Homo sapiens Q86TT1, Full-length cDNA clone CS0DD006YL02 of Neuroblastoma of Homo sapiens (human)

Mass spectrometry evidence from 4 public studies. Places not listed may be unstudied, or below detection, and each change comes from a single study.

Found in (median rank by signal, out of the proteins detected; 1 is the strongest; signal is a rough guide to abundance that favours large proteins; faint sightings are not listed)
* craniopharyngioma | rank 1600 of 5300 (1 study)
* intervertebral disc | rank 800 of 1400 (1 study)
* colon mucosa | rank 2200 of 3300 (1 study)

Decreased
* triple-negative breast tumor vs matched adjacent non-tumor tissue — surgically resected breast tissue from patients with triple-negative breast cancer — 7.1x (n=9)